# PF3D7_1240000 3-hydroxyisobutyryl-CoA hydrolase in Plasmodium falciparum

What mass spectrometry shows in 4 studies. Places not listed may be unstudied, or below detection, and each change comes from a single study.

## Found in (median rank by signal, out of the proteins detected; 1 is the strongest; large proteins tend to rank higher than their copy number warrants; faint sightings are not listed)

stage V gametocytes | no. 860 of 2300 (1 study)
cultured cells | no. 1700 of 3800 (2 studies, 1300 to 2200)
gametocytes | no. 2100 of 4300 (1 study)
asexual blood stage (Plasmodium falciparum with Homo sapiens) | no. 2900 of 5900 (1 study)